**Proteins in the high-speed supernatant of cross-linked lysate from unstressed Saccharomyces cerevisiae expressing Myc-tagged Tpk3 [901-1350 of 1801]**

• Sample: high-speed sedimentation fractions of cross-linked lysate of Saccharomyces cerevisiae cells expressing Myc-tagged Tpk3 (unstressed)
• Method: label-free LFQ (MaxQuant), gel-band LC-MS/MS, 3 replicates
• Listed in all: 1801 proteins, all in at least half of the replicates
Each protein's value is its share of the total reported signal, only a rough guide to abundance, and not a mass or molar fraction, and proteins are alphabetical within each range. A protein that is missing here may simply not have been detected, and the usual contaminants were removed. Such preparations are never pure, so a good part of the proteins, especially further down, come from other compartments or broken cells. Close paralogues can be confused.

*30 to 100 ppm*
• ABF1 [P14164]: known location: nucleus
• ABZ1 [P37254]: known location: cytoplasm
• ACH1 [P32316]: known location: cytoplasm
• ADE1 [P27616]
• ADE17 [P38009]: known location: cytoplasm and cytosol
• ADE8 [P04161]
• ADH5 [P38113]: known location: cytoplasm
• AFG3 [P39925]: known location: mitochondrion
• AGP1 [P25376]: known location: cell membrane
• AIM17 [P23180]: known location: mitochondrion
• AIM18 [P38884]: known location: mitochondrion
• AIM2 [P39721]: known location: cytoplasm
• AIM6 [Q07716]
• AKR1 [P39010]: known location: early endosome membrane and Golgi
• ALE1 [Q08548]: known location: endoplasmic reticulum
• ALG2 [P43636]: known location: endoplasmic reticulum
• ALG9 [P53868]: known location: endoplasmic reticulum
• ALT1 [P52893]: known location: mitochondrion
• AMD1 [P15274]
• ANP1 [P32629]: known location: endoplasmic reticulum and Golgi
• APE4 [P38821]: known location: cytoplasm and vacuole
• APL2 [P36000]: known location: cell membrane and membrane
• APL4 [Q12028]: known location: cytoplasm and Golgi
• APM3 [P38153]: known location: Golgi and cytoplasmic vesicle membrane
• ARC18 [Q05933]: known location: cytoplasm and cytoskeleton
• ARG7 [Q04728]: known location: mitochondrion
• ARL1 [P38116]: known location: Golgi
• ARP4 [P80428]: known location: nucleus
• ARP7 [Q12406]: known location: nucleus
• ARP9 [Q05123]: known location: nucleus
• ASF1 [P32447]: known location: nucleus
• ASG1 [P40467]: known location: nucleus
• ATP17 [Q06405]: known location: mitochondrion
• ATP5 [P09457]: known location: mitochondrion
• BAT2 [P47176]: known location: cytoplasm
• BCH1 [Q05029]: known location: Golgi
• BDF1 [P35817]: known location: nucleus
• BEM2 [P39960]
• BI4/COB/BI2/… [P03879]: known location: mitochondrion
• BLM10 [P43583]: known location: nucleus and cytoplasm
• BNA3 [P47039]: known location: cytoplasm and mitochondrion
• BNA5 [Q05979]: known location: cytoplasm and nucleus
• BNA6 [P43619]: known location: cytoplasm and nucleus
• BRE5 [P53741]
• BRO1 [P48582]: known location: cytoplasm and endosome
• BRX1 [Q08235]: known location: nucleus and nucleolus
• CAB1 [Q04430]: known location: cytoplasm and nucleus
• CAB2 [P40506]: known location: cytoplasm and nucleus
• CAF16 [P43569]: known location: cytoplasm and nucleus
• CAJ1 [P39101]
• CAP1 [P28495]: known location: cytoplasm and cytoskeleton
• CAR1 [P00812]
• CBC2 [Q08920]: known location: nucleus and cytoplasm
• CBP3 [P21560]: known location: mitochondrion
• CCP1 [P00431]: known location: mitochondrion
• CCR4 [P31384]: known location: cytoplasm and nucleus
• CCS1 [P40202]: known location: cytoplasm and mitochondrion
• CDC1 [P40986]: known location: membrane
• CDC11 [P32458]: known location: membrane and bud neck
• CDC21 [P06785]: known location: nucleus
• CDC28 [P00546]
• CDC34 [P14682]: known location: cytoplasm and nucleus
• CDC42 [P19073]: known location: cell membrane
• CDC53 [Q12018]: known location: cytoplasm and nucleus
• CDC9 [P04819]: known location: mitochondrion and nucleus
• CEX1 [Q12453]: known location: cytoplasm
• CIT2 [P08679]: known location: cytoplasm and peroxisome
• CKI1 [P20485]: known location: cytoplasm
• COY1 [P34237]: known location: Golgi
• CPR5 [P35176]: known location: endoplasmic reticulum
• CPR7 [P47103]
• CRP1 [P38845]
• CUB1 [Q08977]: known location: cytoplasm and nucleus
• CWH41 [P53008]: known location: endoplasmic reticulum
• CYB2 [P00175]: known location: mitochondrion
• DBF2 [P22204]: known location: cytoplasm and cytoskeleton
• DBP10 [Q12389]: known location: nucleus and nucleolus
• DBP8 [P38719]: known location: nucleus and nucleolus
• DBP9 [Q06218]: known location: nucleus and nucleolus
• DDR48 [P18899]
• DID2 [P69771]: known location: endosome membrane and endomembrane system
• DLD1 [P32891]: known location: mitochondrion
• DNM1 [P54861]: known location: mitochondrion
• DOA1 [P36037]: known location: nucleus and cytoplasm
• DOG2/DOG1 [P38773]
• DOM34 [P33309]: known location: cytoplasm
• DOP1 [Q03921]: known location: Golgi
• DPH1 [P40487]: known location: cytoplasm
• DPH2 [P32461]: known location: cytoplasm
• DPH6 [Q12429]: known location: cytoplasm
• DPL1 [Q05567]: known location: endoplasmic reticulum
• DRS1 [P32892]: known location: nucleus and nucleolus
• DST1 [P07273]: known location: nucleus
• DTD1 [Q07648]: known location: cytoplasm
• DUG2 [P38149]: known location: cytoplasm and nucleus
• ECM29 [P38737]: known location: cytoplasm and nucleus
• EDC3 [P39998]: known location: cytoplasm and p-body
• EFM3 [P47163]: known location: cytoplasm
• EHD3 [P28817]: known location: mitochondrion
• ELO1 [P39540]: known location: endoplasmic reticulum
• ELP2 [P42935]: known location: cytoplasm and nucleus
• ELP3 [Q02908]: known location: cytoplasm and nucleus
• EMC1 [P25574]: known location: endoplasmic reticulum
• EMG1 [Q06287]: known location: nucleus and nucleolus
• ENA5/ENA2/ENA1 [Q12691]: known location: cell membrane
• ENT2 [Q05785]: known location: cytoplasm and membrane
• ENT3 [P47160]: known location: cytoplasm and Golgi
• ENT5 [Q03769]: known location: cytoplasm and endosome membrane
• ERG24 [P32462]: known location: membrane
• ERG26 [P53199]: known location: endoplasmic reticulum
• ERG3 [P32353]: known location: endoplasmic reticulum
• ERG4 [P25340]: known location: endoplasmic reticulum
• ERG7 [P38604]: known location: lipid droplet and endoplasmic reticulum
• ERG8 [P24521]: known location: cytoplasm
• ERO1 [Q03103]: known location: endoplasmic reticulum
• ERV46 [P39727]: known location: endoplasmic reticulum and Golgi
• FMP52 [P40008]: known location: mitochondrion
• FOL1 [P53848]: known location: mitochondrion
• FPR2 [P32472]: known location: endoplasmic reticulum
• FRA1 [Q07825]: known location: cytoplasm
• FSF1 [Q12029]: known location: mitochondrion
• FUS3 [P16892]: known location: nucleus and cytoplasm
• GAS5 [Q08193]: known location: secreted and cell wall
• GCD1 [P09032]: known location: cytoplasm and cytosol
• GCD10 [P41814]: known location: nucleus
• GCD7 [P32502]: known location: cytoplasm and cytosol
• GCS1 [P35197]: known location: cytoplasm and mitochondrion
• GCY1 [P14065]: known location: cytoplasm
• GEA2 [P39993]: known location: cytoplasm and cytosol
• GET4 [Q12125]: known location: cytoplasm
• GIN4 [Q12263]: known location: cytoplasm and bud neck
• GLO1 [P50107]
• GOR1 [P53839]: known location: cytoplasm and nucleus
• GPI16 [P38875]: known location: endoplasmic reticulum
• GSH2 [Q08220]
• GTT1 [P40582]: known location: endoplasmic reticulum
• HBS1 [P32769]: known location: cytoplasm
• HCA4 [P20448]: known location: nucleus and nucleolus
• HCH1 [P53834]: known location: cytoplasm and nucleus
• HCR1 [Q05775]: known location: cytoplasm
• HEL2 [Q05580]: known location: cytoplasm
• HEM13 [P11353]: known location: cytoplasm
• HEM3 [P28789]
• HGH1 [P48362]
• HIS6 [P40545]: known location: cytoplasm
• HMF1 [P40037]: known location: cytoplasm and nucleus
• HOC1 [P47124]: known location: Golgi
• HOS3 [Q02959]: known location: nucleus
• HPM1 [P40481]: known location: cytoplasm and nucleus
• HRK1 [Q08732]: known location: cytoplasm
• HSP31 [Q04432]: known location: cytoplasm and p-body
• HTZ1 [Q12692]: known location: nucleus and chromosome
• HXT5 [P38695]: known location: membrane
• ICP55 [P40051]: known location: nucleus and mitochondrion
• IMG1 [P25626]: known location: mitochondrion
• IML2 [P47031]: known location: cytoplasm and nucleus
• INP53 [Q12271]: known location: cytoplasm
• IOC2 [Q12072]: known location: nucleus
• IPI3 [P53877]: known location: nucleus
• IRC24 [P40580]
• ISN1 [Q99312]
• IST2 [P38250]: known location: cell membrane
• KCS1 [Q12494]: known location: cytoplasm
• KRE6 [P32486]: known location: Golgi
• KTR3 [P38130]: known location: membrane
• KTR4 [P38131]: known location: membrane
• LAA1 [P39526]: known location: Golgi and cytoplasmic vesicle
• LCB1 [P25045]: known location: cytoplasm and endoplasmic reticulum
• LCB4 [Q12246]: known location: cell membrane and endoplasmic reticulum
• LHS1 [P36016]: known location: endoplasmic reticulum
• LSB5 [P25369]: known location: cytoplasm and cell cortex
• LSM1 [P47017]: known location: nucleus and cytoplasm
• LSM12 [P38828]: known location: cytoplasm and nucleus
• LSM4 [P40070]: known location: nucleus and cytoplasm
• LSM7 [P53905]: known location: nucleus and nucleolus
• LTP1 [P40347]: known location: cytoplasm
• MAK11 [P20484]: known location: nucleus and nucleolus
• MAK16 [P10962]: known location: nucleus
• MAK5 [P38112]: known location: nucleus and nucleolus
• MAP2 [P38174]: known location: cytoplasm
• MAS2 [P11914]: known location: mitochondrion
• MCM2 [P29469]: known location: nucleus
• MCM4 [P30665]: known location: nucleus
• MCM5 [P29496]: known location: nucleus
• MDM38 [Q08179]: known location: mitochondrion
• MET12 [P46151]
• MET18 [P40469]: known location: nucleus
• MET22 [P32179]: known location: cytoplasm and nucleus
• MEX67 [Q99257]: known location: nucleus and cytoplasm
• MGM101 [P32787]: known location: mitochondrion
• MIC60 [P36112]: known location: mitochondrion
• MNN11 [P46985]: known location: Golgi
• MNN2 [P38069]: known location: Golgi
• MRD1 [Q06106]: known location: nucleus
• MRN1 [Q08925]: known location: cytoplasm
• MRP1 [P10662]: known location: mitochondrion
• MRP13 [P12686]: known location: mitochondrion
• MRP4 [P32902]: known location: mitochondrion
• MRP51 [Q02950]: known location: mitochondrion
• MRP7 [P12687]: known location: mitochondrion
• MRPL17 [P36528]: known location: mitochondrion
• MRPL23 [Q12487]: known location: mitochondrion
• MRPL35 [Q06678]: known location: mitochondrion
• MRPS35 [P53292]: known location: mitochondrion
• MRS6 [P32864]
• MSC6 [Q08818]: known location: mitochondrion
• MSS51 [P32335]: known location: mitochondrion
• MTC1 [P47018]: known location: cytoplasm and cytoplasmic vesicle
• MTR4 [P47047]: known location: nucleus
• NAB2 [P32505]: known location: nucleus and cytoplasm
• NAB3 [P38996]: known location: nucleus and nucleoplasm
• NAM9 [P27929]: known location: mitochondrion
• NAR1 [P23503]: known location: cytoplasm and nucleus
• NCE102 [Q12207]: known location: cell membrane
• NGR1 [P32831]
• NIC96 [P34077]: known location: nucleus and nuclear pore complex
• NIT3 [P49954]
• NMA1 [Q06178]: known location: cytoplasm and nucleus
• NMT1 [P14743]: known location: cytoplasm
• NOC2 [P39744]: known location: nucleus and nucleolus
• NOP13 [P53883]: known location: nucleus and nucleolus
• NPA3 [P47122]: known location: cytoplasm
• NPL6 [P32832]: known location: nucleus
• NSA2 [P40078]: known location: nucleus and nucleolus
• NSP1 [P14907]: known location: nucleus and nuclear pore complex
• NUP133 [P36161]: known location: nucleus and nuclear pore complex
• NUP2 [P32499]: known location: nucleus and nuclear pore complex
• NUP57 [P48837]: known location: nucleus and nuclear pore complex
• NUP84 [P52891]: known location: nucleus and nuclear pore complex
• ODC2 [Q99297]: known location: mitochondrion
• OPI10 [Q08202]: known location: cytoplasm and nucleus
• OPI3 [P05375]: known location: endoplasmic reticulum and mitochondrion
• OSH7 [P38755]: known location: cytoplasm and cell membrane
• OST1 [P41543]: known location: endoplasmic reticulum
• OST3 [P48439]: known location: endoplasmic reticulum
• OXP1 [P28273]: known location: cytoplasm
• PAF1 [P38351]: known location: nucleus and nucleoplasm
• PAM16 [P42949]: known location: mitochondrion
• PAN1 [P32521]: known location: cell membrane and endosome membrane
• PAN6 [P40459]: known location: cytoplasm and nucleus
• PAP1 [P29468]: known location: nucleus
• PAT1 [P25644]: known location: cytoplasm and nucleus
• PCM1 [P38628]: known location: cytoplasm and nucleus
• PCS60 [P38137]: known location: peroxisome
• PDC5 [P16467]: known location: cytoplasm and nucleus
• PET10 [P36139]: known location: lipid droplet and membrane
• PEX11 [Q12462]: known location: peroxisome
• PEX25 [Q02969]: known location: peroxisome
• PHB1 [P40961]: known location: mitochondrion
• PHO3/PHO5 [P24031]
• PHO85 [P17157]: known location: cytoplasm and nucleus
• PHO86 [P46956]: known location: membrane
• PHO91 [P27514]: known location: vacuole
• PIM1 [P36775]: known location: mitochondrion
• PIS1 [P06197]: known location: microsome membrane and endoplasmic reticulum
• POL1 [P13382]: known location: nucleus
• POL5 [P39985]: known location: nucleus and nucleolus
• POM152 [P39685]: known location: nucleus and nuclear pore complex
• PPH22 [P23595]
• PPT1 [P53043]: known location: nucleus
• PPX1 [P38698]
• PRB1 [P09232]: known location: vacuole
• PRD1 [P25375]: known location: cytoplasm
• PRO1 [P32264]: known location: cytoplasm
• PRP43 [P53131]: known location: nucleus
• PRS2 [P38620]: known location: cytoplasm
• PRX1 [P34227]: known location: mitochondrion
• PTC3 [P34221]: known location: cytoplasm and nucleus
• PTM1 [P32857]: known location: Golgi and early endosome membrane
• PUF3 [Q07807]: known location: mitochondrion and cytoplasm
• PUF4 [P25339]
• PUP1 [P25043]: known location: cytoplasm and nucleus
• PUP2 [P32379]: known location: cytoplasm and nucleus
• PYK2 [P52489]
• RAD23 [P32628]: known location: nucleus and cytoplasm
• RAP1 [P11938]: known location: nucleus and chromosome
• RCK2 [P38623]: known location: cytoplasm
• RCL1 [Q08096]: known location: nucleus and nucleolus
• REB1 [P21538]: known location: nucleus
• REH1 [Q06709]: known location: cytoplasm
• RFC1 [P38630]: known location: nucleus
• RFC4 [P40339]: known location: nucleus
• RFS1 [P38234]: known location: cytoplasm and membrane raft
• RHO3 [Q00245]: known location: cell membrane
• RIA1 [P53893]: known location: cytoplasm
• RIB5 [P38145]
• RIM1 [P32445]: known location: mitochondrion
• RIO1 [Q12196]: known location: cytoplasm
• RIO2 [P40160]: known location: cytoplasm and nucleus
• RIX1 [P38883]: known location: nucleus
• RNY1 [Q02933]: known location: vacuole and cytoplasm
• ROT2 [P38138]: known location: endoplasmic reticulum
• RPA49 [Q01080]: known location: nucleus and nucleolus
• RPC82 [P32349]: known location: cytoplasm and nucleus
• RPD3 [P32561]: known location: cytoplasm and nucleus
• RPE1 [P46969]: known location: cytoplasm
• RPF1 [P38805]: known location: nucleus and nucleolus
• RPN12 [P32496]
• RPN8 [Q08723]
• RPO41 [P13433]: known location: mitochondrion
• RQC2 [Q12532]: known location: cytoplasm
• RRP12 [Q12754]: known location: cytoplasm and nucleus
• RRP3 [P38712]: known location: nucleus
• RRP4 [P38792]: known location: cytoplasm and nucleus
• RSC58 [Q07979]: known location: nucleus
• RSC9 [Q03124]: known location: nucleus
• RSM23 [Q01163]: known location: mitochondrion
• RSN1 [Q03516]: known location: membrane
• RTG2 [P32608]
• RTS1 [P38903]: known location: cytoplasm and nucleus
• RVS161 [P25343]: known location: cytoplasm and cytoskeleton
• SAM4 [Q08985]: known location: cytoplasm and nucleus
• SCH9 [P11792]
• SCS7 [Q03529]: known location: endoplasmic reticulum
• SCW4 [P53334]: known location: secreted and cell wall
• SDA1 [P53313]: known location: nucleus and nucleolus
• SDH2 [P21801]: known location: mitochondrion
• SDH3 [P33421]: known location: mitochondrion
• SDO1 [Q07953]: known location: cytoplasm and nucleus
• SDS22 [P36047]: known location: nucleus
• SDS23 [P53172]: known location: cytoplasm and nucleus
• SDS24 [P38314]: known location: cytoplasm
• SEC12 [P11655]: known location: endoplasmic reticulum and Golgi
• SEC3 [P33332]
• SEC5 [P89102]
• SEC72 [P39742]: known location: cytoplasm
• SEH1 [P53011]: known location: nucleus and nuclear pore complex
• SER33 [P40510]
• SFB2 [P53953]: known location: cytoplasm and Golgi
• SFH5 [P47008]: known location: cytoplasm and endoplasmic reticulum
• SHP1 [P34223]: known location: nucleus and cytoplasm
• SHR3 [Q02774]: known location: endoplasmic reticulum
• SHS1 [Q07657]: known location: membrane and bud neck
• SIN3 [P22579]: known location: nucleus
• SIN4 [P32259]: known location: nucleus
• SIS2/VHS3 [P36024]: known location: nucleus and cytoplasm
• SKI2 [P35207]: known location: cytoplasm
• SKI3 [P17883]: known location: cytoplasm and nucleus
• SKI8 [Q02793]: known location: cytoplasm and nucleus
• SLA1 [P32790]: known location: nucleus and cell membrane
• SLC1 [P33333]: known location: lipid droplet
• SLH1 [P53327]: known location: cytoplasm and cytosol
• SLT2 [Q00772]
• SLY1 [P22213]: known location: cytoplasm and membrane
• SMC3 [P47037]: known location: nucleus and chromosome
• SMI1 [P32566]: known location: nucleus
• SMY2 [P32909]: known location: cytoplasm
• SNF2 [P22082]: known location: nucleus
• SPN1 [Q06505]: known location: nucleus
• SPT15 [P13393]: known location: nucleus
• SRM1 [P21827]: known location: nucleus
• SRP21 [P32342]: known location: cytoplasm and nucleus
• SRP54 [P20424]: known location: cytoplasm and endoplasmic reticulum
• SSO1 [P32867]: known location: membrane
• SST2 [P11972]
• STE20 [Q03497]: known location: cytoplasm and nucleus
• STE23 [Q06010]: known location: membrane
• STE4 [P18851]
• STT3 [P39007]: known location: endoplasmic reticulum
• SUR2 [P38992]: known location: endoplasmic reticulum
• SVL3 [Q03088]: known location: cytoplasm and bud
• SWP1 [Q02795]: known location: endoplasmic reticulum
• SYO1 [Q07395]: known location: cytoplasm and nucleus
• SYP1 [P25623]: known location: bud neck
• TAF14 [P35189]: known location: nucleus
• TAF5 [P38129]: known location: nucleus
• TCB2 [P48231]: known location: cell membrane and endoplasmic reticulum
• TCB3 [Q03640]: known location: cell membrane and endoplasmic reticulum
• TCD2 [P36101]: known location: mitochondrion
• TFA2 [P36145]: known location: nucleus
• TFG1 [P41895]: known location: nucleus
• TGL1 [P34163]: known location: lipid droplet and membrane
• TIF4632 [P39936]: known location: cytoplasm
• TIM50 [Q02776]: known location: mitochondrion
• TMA20 [P89886]: known location: cytoplasm
• TMA22 [P47089]: known location: cytoplasm
• TOM20 [P35180]: known location: mitochondrion
• TOM22 [P49334]: known location: mitochondrion
• TOP1 [P04786]: known location: nucleus and nucleolus
• TRA1 [P38811]: known location: nucleus
• TRL1 [P09880]
• TRM11 [Q12463]: known location: cytoplasm
• TRM2 [P33753]
• TRM3 [Q07527]: known location: cytoplasm
• TRM5 [P38793]: known location: mitochondrion and nucleus
• TRM82 [Q03774]: known location: nucleus
• TRP4 [P07285]
• TSC13 [Q99190]: known location: endoplasmic reticulum
• TUB3 [P09734]: known location: cytoplasm and cytoskeleton
• TUM1 [Q08686]: known location: mitochondrion and cytoplasm
• TWF1 [P53250]: known location: cytoplasm and cytoskeleton
• TY1B-ER1 [Q03612]: known location: cytoplasm and nucleus
• TY1B-JR2 [P47100]: known location: cytoplasm and nucleus
• TY1B-MR1 [Q04214]: known location: cytoplasm and nucleus
• TYR1 [P20049]
• TYW1 [Q08960]: known location: endoplasmic reticulum
• UBP14 [P38237]: known location: cytoplasm and nucleus
• UBP15 [P50101]: known location: cytoplasm and cytosol
• UBP2 [Q01476]
• UBP3 [Q01477]
• UBP6 [P43593]
• UFD2 [P54860]: known location: cytoplasm and nucleus
• URA6 [P15700]: known location: cytoplasm and nucleus
• URA8 [P38627]: known location: cytoplasm
• URB2 [P47108]: known location: nucleus and nucleolus
• URE2 [P23202]: known location: cytoplasm
• UTP13 [Q05946]: known location: nucleus and nucleolus
• UTP15 [Q04305]: known location: nucleus and nucleolus
• UTP20 [P35194]: known location: cytoplasm and nucleus
• UTP22 [P53254]: known location: nucleus and nucleolus
• UTP5 [Q04177]: known location: nucleus and nucleolus
• UTP8 [P53276]: known location: nucleus and nucleolus
• VAN1 [P23642]: known location: endoplasmic reticulum and Golgi
• VAR1 [P02381]: known location: mitochondrion
• VBA4 [Q04602]: known location: vacuole
• VCX1 [Q99385]: known location: vacuole
• VID27 [P40157]: known location: cytoplasm
• VIP1 [Q06685]: known location: cytoplasm and cytoskeleton
• VPS4 [P52917]: known location: endosome membrane
• VPS74 [Q06385]: known location: Golgi
• WHI2 [P12611]
• YBT1 [P32386]: known location: vacuole
• YET1 [P35723]: known location: endoplasmic reticulum
• YET3 [Q07451]: known location: endoplasmic reticulum
• YFR006W [P43590]: known location: membrane
• YGR210C [P42942]
• YGR266W [P53326]
• YHI9 [P38765]
• YHR112C [P38716]
• YJL055W [P47044]
• YJL068C [P40363]: known location: cytoplasm
• YJR124C [P47159]: known location: membrane
• YJU3 [P28321]: known location: lipid droplet and cytoplasm
• YKR070W [P36151]: known location: mitochondrion
• YLH47 [Q06493]: known location: mitochondrion
• YLR179C [Q06252]
• YLR225C [Q05948]: known location: cytoplasm
• YLR257W [Q06146]: known location: cytoplasm
• YLR419W [Q06698]: known location: cytoplasm
• YME2 [P32843]: known location: mitochondrion
• YMR196W [Q04336]
• YOR131C [Q12486]: known location: cytoplasm and nucleus
• YOR283W [Q12040]: known location: cytoplasm and nucleus
• YPK1 [P12688]: known location: cytoplasm and cell membrane
• YPK2 [P18961]: known location: cytoplasm
• YPT52 [P36018]: known location: cell membrane and endoplasmic reticulum
• YRB2 [P40517]: known location: nucleus
• YSA1 [Q01976]
• YTM1 [Q12024]: known location: nucleus and nucleolus
• YVH1 [Q02256]